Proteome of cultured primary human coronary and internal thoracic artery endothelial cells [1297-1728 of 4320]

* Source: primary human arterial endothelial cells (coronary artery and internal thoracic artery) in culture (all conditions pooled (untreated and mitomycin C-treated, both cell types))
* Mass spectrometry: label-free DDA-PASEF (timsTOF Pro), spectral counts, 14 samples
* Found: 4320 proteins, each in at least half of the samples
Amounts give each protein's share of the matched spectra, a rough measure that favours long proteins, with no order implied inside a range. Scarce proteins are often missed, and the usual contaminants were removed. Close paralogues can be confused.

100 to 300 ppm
symbol	name
ABI1	Abl interactor 1
ABLIM1	Actin-binding LIM protein 1
ACAA1	3-ketoacyl-CoA thiolase, peroxisomal
ACBD3	Golgi resident protein GCP60
ACOX1	Peroxisomal acyl-coenzyme A oxidase 1
ACP1	Low molecular weight phosphotyrosine protein phosphatase
ACSL1	Long-chain-fatty-acid--CoA ligase 1
ACTL6A	Actin-like protein 6A
ACTR10	Actin-related protein 10
ADI1	Acireductone dioxygenase
ADPGK	ADP-dependent glucokinase
AFAP1L1	Actin filament-associated protein 1-like 1
AFG3L2	Mitochondrial inner membrane m-AAA protease component AFG3L2
AGFG1	Arf-GAP domain and FG repeat-containing protein 1
AGK	Acylglycerol kinase, mitochondrial
AIP	AH receptor-interacting protein
AKR7A2	Aflatoxin B1 aldehyde reductase member 2
ALDH3A2	Aldehyde dehydrogenase family 3 member A2
ANO6	Anoctamin-6
APPL1	DCC-interacting protein 13-alpha
ARF4	ADP-ribosylation factor 4
ARF6	ADP-ribosylation factor 6
ARFGEF1	Brefeldin A-inhibited guanine nucleotide-exchange protein 1
ARHGEF10	Rho guanine nucleotide exchange factor 10
ARL6IP5	PRA1 family protein 3
ARMT1	Damage-control phosphatase ARMT1
ARPC4	Actin-related protein 2/3 complex subunit 4
ATP1B3	Sodium/potassium-transporting ATPase subunit beta-3
ATP6V1C1	V-type proton ATPase subunit C 1
ATP6V1E1	V-type proton ATPase subunit E 1
ATP6V1H	V-type proton ATPase subunit H
ATXN10	Ataxin-10
BAG3	BAG family molecular chaperone regulator 3
BASP1	Brain acid soluble protein 1
BCAP29	B-cell receptor-associated protein 29
BCAT1	Branched-chain-amino-acid aminotransferase, cytosolic
BCAT2	Branched-chain-amino-acid aminotransferase, mitochondrial
BCCIP	BRCA2 and CDKN1A-interacting protein
BLVRB	Flavin reductase (NADPH)
BPNT1	3'(2'),5'-bisphosphate nucleotidase 1
BTF3	Transcription factor BTF3
BZW2	eIF5-mimic protein 1
C1QBP	Complement component 1 Q subcomponent-binding protein, mitochondrial
CAB39	Calcium-binding protein 39
CAPG	Macrophage-capping protein
CASP7	Caspase-7
CAVIN3	Caveolae-associated protein 3
CBL	E3 ubiquitin-protein ligase CBL
CCAR1	Cell division cycle and apoptosis regulator protein 1
CCDC22	Coiled-coil domain-containing protein 22
CCDC50	Coiled-coil domain-containing protein 50
CD55	Complement decay-accelerating factor
CD9	CD9 antigen
CD93	Complement component C1q receptor
CD99	CD99 antigen
CDK1	Cyclin-dependent kinase 1
CDV3	Protein CDV3 homolog
CELF1	CUGBP Elav-like family member 1
CHCHD3	MICOS complex subunit MIC19
CHMP4B	Charged multivesicular body protein 4b
CIAPIN1	Anamorsin
CLASP1	CLIP-associating protein 1
CLEC14A	C-type lectin domain family 14 member A
CLU	Clusterin
CLUH	Clustered mitochondria protein homolog
CMAS	N-acylneuraminate cytidylyltransferase
COPG2	Coatomer subunit gamma-2
COPS3	COP9 signalosome complex subunit 3
COPZ1	Coatomer subunit zeta-1
CPOX	Oxygen-dependent coproporphyrinogen-III oxidase, mitochondrial
CPSF1	Cleavage and polyadenylation specificity factor subunit 1
CPSF2	Cleavage and polyadenylation specificity factor subunit 2
CPSF6	Cleavage and polyadenylation specificity factor subunit 6
CRK	Adapter molecule crk
CRTAP	Cartilage-associated protein
CRYBG1	Beta/gamma crystallin domain-containing protein 1
CRYZ	Quinone oxidoreductase
CSNK1A1	Casein kinase I isoform alpha
CSNK2B	Casein kinase II subunit beta
CSTF3	Cleavage stimulation factor subunit 3
CTBP1	C-terminal-binding protein 1
CTNNBL1	Beta-catenin-like protein 1
CTSZ	Cathepsin Z
CUL5	Cullin-5
CYC1	Cytochrome c1, heme protein, mitochondrial
CYRIB	CYFIP-related Rac1 interactor B
DAZAP1	DAZ-associated protein 1
DCTN3	Dynactin subunit 3
DDAH2	Putative hydrolase DDAH2
DDB2	DNA damage-binding protein 2
DDT	D-dopachrome decarboxylase
DDX42	ATP-dependent RNA helicase DDX42
DFFA	DNA fragmentation factor subunit alpha
DHCR24	Delta(24)-sterol reductase
DHRS7	Dehydrogenase/reductase SDR family member 7
DHX30	ATP-dependent RNA helicase DHX30
DIAPH2	Protein diaphanous homolog 2
DIP2B	Disco-interacting protein 2 homolog B
DNAAF5	Dynein axonemal assembly factor 5
DNAJA2	DnaJ homolog subfamily A member 2
DNAJB11	DnaJ homolog subfamily B member 11
DNAJC11	DnaJ homolog subfamily C member 11
DNAJC9	DnaJ homolog subfamily C member 9
DPP9	Dipeptidyl peptidase 9
DRG1	Developmentally-regulated GTP-binding protein 1
ECH1	Delta(3,5)-Delta(2,4)-dienoyl-CoA isomerase, mitochondrial
EEF1E1	Eukaryotic translation elongation factor 1 epsilon-1
EFEMP1	EGF-containing fibulin-like extracellular matrix protein 1
EIF1	Eukaryotic translation initiation factor 1
EIF1AX	Eukaryotic translation initiation factor 1A, X-chromosomal
EIF2B1	Translation initiation factor eIF2B subunit alpha
EIF2B2	Translation initiation factor eIF2B subunit beta
EIF2B3	Translation initiation factor eIF2B subunit gamma
EIF2B5	Translation initiation factor eIF2B subunit epsilon
EIF4A2	Eukaryotic initiation factor 4A-II
EMG1	Ribosomal RNA small subunit methyltransferase NEP1
EOGT	EGF domain-specific O-linked N-acetylglucosamine transferase
EPHX1	Epoxide hydrolase 1
EPS15	Epidermal growth factor receptor substrate 15
EPS15L1	Epidermal growth factor receptor substrate 15-like 1
ERG	Transcriptional regulator ERG
ERGIC1	Endoplasmic reticulum-Golgi intermediate compartment protein 1
EWSR1	RNA-binding protein EWS
EXOC2	Exocyst complex component 2
F11R	Junctional adhesion molecule A
FAM50A	Protein FAM50A
FAM98B	Protein FAM98B
FEN1	Flap endonuclease 1
FHL1	Four and a half LIM domains protein 1
FHOD1	FH1/FH2 domain-containing protein 1
FKBP15	FK506-binding protein 15
FNBP1L	Formin-binding protein 1-like
FOCAD	Focadhesin
FTL	Ferritin light chain
GALE	UDP-glucose 4-epimerase
GALNT1	Polypeptide N-acetylgalactosaminyltransferase 1
GALNT2	Polypeptide N-acetylgalactosaminyltransferase 2
GALNT7	N-acetylgalactosaminyltransferase 7
GAPVD1	GTPase-activating protein and VPS9 domain-containing protein 1
GCLM	Glutamate--cysteine ligase regulatory subunit
GEMIN5	Gem-associated protein 5
GET3	ATPase GET3
GFUS	GDP-L-fucose synthase
GMPPA	Mannose-1-phosphate guanylyltransferase regulatory subunit alpha
GMPPB	Mannose-1-phosphate guanylyltransferase catalytic subunit beta
GMPR2	GMP reductase 2
GNAI3	Guanine nucleotide-binding protein G(i) subunit alpha-3
GNPNAT1	Glucosamine 6-phosphate N-acetyltransferase
GORASP2	Golgi reassembly-stacking protein 2
GSDMD	Gasdermin-D
GSDME	Gasdermin-E
GSTK1	Glutathione S-transferase kappa 1
GYG1	Glycogenin-1
H2AX	Histone H2AX
HADH	Hydroxyacyl-coenzyme A dehydrogenase, mitochondrial
HDAC1	Histone deacetylase 1
HDAC2	Histone deacetylase 2
HDGF	Hepatoma-derived growth factor
HEBP1	Heme-binding protein 1
HIBCH	3-hydroxyisobutyryl-CoA hydrolase, mitochondrial
HK2	Hexokinase-2
HLA-C	HLA class I histocompatibility antigen, C alpha chain
HM13	Signal peptide peptidase
HMGA1	High mobility group protein HMG-I/HMG-Y
HMGCL	Hydroxymethylglutaryl-CoA lyase, mitochondrial
HMGCS1	Hydroxymethylglutaryl-CoA synthase, cytoplasmic
HOMER3	Homer protein homolog 3
HOOK3	Protein Hook homolog 3
ICAM2	Intercellular adhesion molecule 2
IDH3G	Isocitrate dehydrogenase [NAD] subunit gamma, mitochondrial
IK	Protein Red
IL6ST	Interleukin-6 receptor subunit beta
KIFBP	KIF-binding protein
KPNA2	Importin subunit alpha-1
LAMB2	Laminin subunit beta-2
LDLR	Low-density lipoprotein receptor
LGALS3	Galectin-3
LOXL2	Lysyl oxidase homolog 2
LRRC40	Leucine-rich repeat-containing protein 40
LRRC8C	Volume-regulated anion channel subunit LRRC8C
LRRFIP1	Leucine-rich repeat flightless-interacting protein 1
LSM4	U6 snRNA-associated Sm-like protein LSm4
LUC7L2	Putative RNA-binding protein Luc7-like 2
LUC7L3	Luc7-like protein 3
LYPLA2	Acyl-protein thioesterase 2
MAP1LC3B2	Microtubule-associated protein 1 light chain 3 beta 2
MAPK3	Mitogen-activated protein kinase 3
ME1	NADP-dependent malic enzyme
MEMO1	Protein MEMO1
METAP1	Methionine aminopeptidase 1
MFGE8	Lactadherin
MICAL1	[F-actin]-monooxygenase MICAL1
MMP1	Interstitial collagenase
MMUT	Methylmalonyl-CoA mutase, mitochondrial
MPRIP	Myosin phosphatase Rho-interacting protein
MPST	3-mercaptopyruvate sulfurtransferase
MRE11	Double-strand break repair protein MRE11
MRPL15	Large ribosomal subunit protein uL15m
MRPL37	Large ribosomal subunit protein mL37
MRPL39	Large ribosomal subunit protein mL39
MRPL44	Large ribosomal subunit protein mL44
MRPS22	Small ribosomal subunit protein mS22
MTA2	Metastasis-associated protein MTA2
MTOR	Serine/threonine-protein kinase mTOR
MYG1	MYG1 exonuclease
MYO9B	Unconventional myosin-IXb
NAA10	N-alpha-acetyltransferase 10
NACA	Nascent polypeptide-associated complex subunit alpha, muscle-specific form
NAPRT	Nicotinate phosphoribosyltransferase
NBAS	NBAS subunit of NRZ tethering complex
NCK1	SH2/SH3 adapter protein NCK1
NDRG3	Protein NDRG3
NDUFA10	NADH dehydrogenase [ubiquinone] 1 alpha subcomplex subunit 10, mitochondrial
NDUFB10	NADH dehydrogenase [ubiquinone] 1 beta subcomplex subunit 10
NDUFS3	NADH dehydrogenase [ubiquinone] iron-sulfur protein 3, mitochondrial
NIT2	Omega-amidase NIT2
NME2	Nucleoside diphosphate kinase B
NOC2L	Nucleolar complex protein 2 homolog
NOSIP	Nitric oxide synthase-interacting protein
NPC1	NPC intracellular cholesterol transporter 1
NPC2	NPC intracellular cholesterol transporter 2
NRCAM	Neuronal cell adhesion molecule
NRDC	Nardilysin
NTN4	Netrin-4
NUMB	Protein numb homolog
NUP153	Nuclear pore complex protein Nup153
NUP160	Nuclear pore complex protein Nup160
NUP88	Nuclear pore complex protein Nup88
NUTF2	Nuclear transport factor 2
NXF1	Nuclear RNA export factor 1
OCIAD2	OCIA domain-containing protein 2
OSBPL3	Oxysterol-binding protein-related protein 3
OSBPL9	Oxysterol-binding protein-related protein 9
OSTF1	Osteoclast-stimulating factor 1
PABPN1	Polyadenylate-binding protein 2
PAFAH1B2	Platelet-activating factor acetylhydrolase IB subunit alpha2
PAFAH1B3	Platelet-activating factor acetylhydrolase IB subunit alpha1
PARVA	Alpha-parvin
PAWR	PRKC apoptosis WT1 regulator protein
PCBP2	Poly(rC)-binding protein 2
PCDH1	Protocadherin-1
PDCD4	Programmed cell death protein 4
PDCD5	Programmed cell death protein 5
PDE12	2',5'-phosphodiesterase 12
PEA15	Astrocytic phosphoprotein PEA-15
PELP1	Proline-, glutamic acid- and leucine-rich protein 1
PFDN5	Prefoldin subunit 5
PFN2	Profilin-2
PGM1	Phosphoglucomutase-1
PHF6	PHD finger protein 6
PHGDH	D-3-phosphoglycerate dehydrogenase
PI4KA	Phosphatidylinositol 4-kinase alpha
PIGS	GPI-anchor transamidase component PIGS
PIK3C2A	Phosphatidylinositol 4-phosphate 3-kinase C2 domain-containing subunit alpha
PLD1	Phospholipase D1
PLD3	5'-3' exonuclease PLD3
PLRG1	Pleiotropic regulator 1
PLXNB2	Plexin-B2
PMM2	Phosphomannomutase 2
PNN	Pinin
POLDIP2	Polymerase delta-interacting protein 2
POLR1C	DNA-directed RNA polymerases I and III subunit RPAC1
PON2	Serum paraoxonase/arylesterase 2
PPID	Peptidyl-prolyl cis-trans isomerase D
PPM1G	Protein phosphatase 1G
PPP1R14B	Protein phosphatase 1 regulatory subunit 14B
PPP3CA	Protein phosphatase 3 catalytic subunit alpha
PPP4R1	Serine/threonine-protein phosphatase 4 regulatory subunit 1
PRPF4	U4/U6 small nuclear ribonucleoprotein Prp4
PRPF40A	Pre-mRNA-processing factor 40 homolog A
PRPSAP1	Phosphoribosyl pyrophosphate synthase-associated protein 1
PRPSAP2	Phosphoribosyl pyrophosphate synthase-associated protein 2
PSMB4	Proteasome subunit beta type-4
PSMB6	Proteasome subunit beta type-6
PSMB8	Proteasome subunit beta type-8
PSME4	Proteasome activator complex subunit 4
PTCD3	Small ribosomal subunit protein mS39
PTGES3	Prostaglandin E synthase 3
PTPA	Serine/threonine-protein phosphatase 2A activator
PTRH2	Peptidyl-tRNA hydrolase 2, mitochondrial
PWP1	Periodic tryptophan protein 1 homolog
QKI	KH domain-containing RNA-binding protein QKI
RAB18	Ras-related protein Rab-18
RAB21	Ras-related protein Rab-21
RAB6A	Ras-related protein Rab-6A
RAB8A	Ras-related protein Rab-8A
RABGGTA	Geranylgeranyl transferase type-2 subunit alpha
RAP2B	Ras-related protein Rap-2b
RBM12	RNA-binding protein 12
RBM4	RNA-binding protein 4
REEP5	Receptor expression-enhancing protein 5
RELA	Transcription factor p65
RETSAT	All-trans-retinol 13,14-reductase
RHOA	Transforming protein RhoA
RHOG	Rho-related GTP-binding protein RhoG
RP2	Protein XRP2
RPA1	Replication protein A 70 kDa DNA-binding subunit
RPL23A	Large ribosomal subunit protein uL23
RPL24	Large ribosomal subunit protein eL24
RPL28	Large ribosomal subunit protein eL28
RPL32	Large ribosomal subunit protein eL32
RPRD1B	Regulation of nuclear pre-mRNA domain-containing protein 1B
RPS15	Small ribosomal subunit protein uS19
RPS21	Small ribosomal subunit protein eS21
RPS25	Small ribosomal subunit protein eS25
RRAGA	Ras-related GTP-binding protein A
RRAGC	Ras-related GTP-binding protein C
RTCA	RNA 3'-terminal phosphate cyclase
S100A13	Protein S100-A13
SACM1L	Phosphatidylinositol-3-phosphatase SAC1
SAFB	Scaffold attachment factor B1
SAFB2	Scaffold attachment factor B2
SAMM50	Sorting and assembly machinery component 50 homolog
SART3	Spliceosome associated factor 3, U4/U6 recycling protein
SCCPDH	Saccharopine dehydrogenase-like oxidoreductase
SCRIB	Protein scribble homolog
SDHB	Succinate dehydrogenase [ubiquinone] iron-sulfur subunit, mitochondrial
SEC11A	Signal peptidase complex catalytic subunit SEC11A
SEC22B	Vesicle-trafficking protein SEC22b
SEC24A	Protein transport protein Sec24A
SEC24B	Protein transport protein Sec24B
SEPHS1	Selenide, water dikinase 1
SET	Protein SET
SF1	Splicing factor 1
SF3B5	Splicing factor 3B subunit 5
SGTA	Small glutamine-rich tetratricopeptide repeat-containing protein alpha
SH3BP4	SH3 domain-binding protein 4
SH3PXD2B	SH3 and PX domain-containing protein 2B
SLC16A1	Monocarboxylate transporter 1
SLC25A1	Tricarboxylate transport protein, mitochondrial
SLC25A5	ADP/ATP translocase 2
SLC4A7	Sodium bicarbonate cotransporter 3
SMAD1	Mothers against decapentaplegic homolog 1
SMARCC2	SWI/SNF complex subunit SMARCC2
SMC4	Structural maintenance of chromosomes protein 4
SMU1	WD40 repeat-containing protein SMU1
SNAP23	Synaptosomal-associated protein 23
SNRNP40	U5 small nuclear ribonucleoprotein 40 kDa protein
SNRPB2	U2 small nuclear ribonucleoprotein B''
SNRPD1	Small nuclear ribonucleoprotein Sm D1
SNRPD3	Small nuclear ribonucleoprotein Sm D3
SNTB2	Beta-2-syntrophin
SNW1	SNW domain-containing protein 1
SNX1	Sorting nexin-1
SOD2	Superoxide dismutase [Mn], mitochondrial
SP100	Nuclear autoantigen Sp-100
SPARC	SPARC
SPART	Spartin
SPTLC2	Serine palmitoyltransferase 2
SRI	Sorcin
SRP14	Signal recognition particle 14 kDa protein
SRP9	Signal recognition particle 9 kDa protein
SRPRB	Signal recognition particle receptor subunit beta
SRRM1	Serine/arginine repetitive matrix protein 1
SRSF10	Serine/arginine-rich splicing factor 10
SRSF2	Serine/arginine-rich splicing factor 2
SRSF9	Serine/arginine-rich splicing factor 9
SSBP1	Single-stranded DNA-binding protein, mitochondrial
ST13	Hsc70-interacting protein
STAT6	Signal transducer and activator of transcription 6
STAU1	Double-stranded RNA-binding protein Staufen homolog 1
STING1	Stimulator of interferon genes protein
STK10	Serine/threonine-protein kinase 10
STX12	Syntaxin-12
STX4	Syntaxin-4
SUCLA2	Succinate--CoA ligase [ADP-forming] subunit beta, mitochondrial
SUMF2	Inactive C-alpha-formylglycine-generating enzyme 2
SUMO1	Small ubiquitin-related modifier 1
SUN1	SUN domain-containing protein 1
SUPT5H	Transcription elongation factor SPT5
TAF15	TATA-binding protein-associated factor 2N
TANC1	Protein TANC1
TBC1D15	TBC1 domain family member 15
TBC1D4	TBC1 domain family member 4
TBCB	Tubulin-folding cofactor B
TBCD	Tubulin-specific chaperone D
TBK1	Serine/threonine-protein kinase TBK1
TCAF2	TRPM8 channel-associated factor 2
TCEA1	Transcription elongation factor A protein 1
TCIRG1	V-type proton ATPase 116 kDa subunit a 3
TECR	Very-long-chain enoyl-CoA reductase
TFAM	Transcription factor A, mitochondrial
TFG	Protein TFG
TGFB1I1	Transforming growth factor beta-1-induced transcript 1 protein
TIE1	Tyrosine-protein kinase receptor Tie-1
TIPRL	TIP41-like protein
TMED9	Transmembrane emp24 domain-containing protein 9
TMSB10	Thymosin beta-10
TMX1	Thioredoxin-related transmembrane protein 1
TNFRSF10B	Tumor necrosis factor receptor superfamily member 10B
TOM1	Target of Myb1 membrane trafficking protein
TOMM34	Mitochondrial import receptor subunit TOM34
TOMM40	Mitochondrial import receptor subunit TOM40 homolog
TOR1A	Torsin-1A
TOR1AIP1	Torsin-1A-interacting protein 1
TP53BP1	TP53-binding protein 1
TRA2A	Transformer-2 protein homolog alpha
TRIO	Triple functional domain protein
TRIP10	Cdc42-interacting protein 4
TRIP12	E3 ubiquitin-protein ligase TRIP12
TRIP13	Pachytene checkpoint protein 2 homolog
TRIP6	Thyroid receptor-interacting protein 6
TSFM	Elongation factor Ts, mitochondrial
TSNAX	Translin-associated protein X
TUBA1C	Tubulin alpha-1C chain
TXLNA	Alpha-taxilin
UBA3	NEDD8-activating enzyme E1 catalytic subunit
UBE2V1	Ubiquitin-conjugating enzyme E2 variant 1
UBLCP1	Ubiquitin-like domain-containing CTD phosphatase 1
UBQLN1	Ubiquilin-1
UCHL3	Ubiquitin carboxyl-terminal hydrolase isozyme L3
UCHL5	Ubiquitin carboxyl-terminal hydrolase isozyme L5
USP15	Ubiquitin carboxyl-terminal hydrolase 15
VAC14	Protein VAC14 homolog
VAMP3	Vesicle-associated membrane protein 3
VAPB	Vesicle-associated membrane protein-associated protein B/C
VPS16	Vacuolar protein sorting-associated protein 16 homolog
VPS18	Vacuolar protein sorting-associated protein 18 homolog
VPS33A	Vacuolar protein sorting-associated protein 33A
VPS35L	VPS35 endosomal protein-sorting factor-like
WDR3	WD repeat-containing protein 3
WDR36	WD repeat-containing protein 36
WDR6	tRNA (34-2'-O)-methyltransferase regulator WDR6
WFS1	Wolframin
XPO7	Exportin-7
YBX1	Y-box-binding protein 1
YKT6	Synaptobrevin homolog YKT6
YLPM1	YLP motif-containing protein 1
YTHDF3	YTH domain-containing family protein 3
ZC3H15	Zinc finger CCCH domain-containing protein 15
ZFR	Zinc finger RNA-binding protein
ZW10	Centromere/kinetochore protein zw10 homolog